## MGAL_10B027877 – Far upstream element-binding protein in Mytilus galloprovincialis

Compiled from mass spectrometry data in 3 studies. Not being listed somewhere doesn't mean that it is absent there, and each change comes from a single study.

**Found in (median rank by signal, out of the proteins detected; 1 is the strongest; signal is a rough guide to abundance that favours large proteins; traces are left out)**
gill; no. 91 of 3600 (1 study)
hemocytes; no. 53 of 1100 (1 study)
oocytes; no. 220 of 2700 (1 study)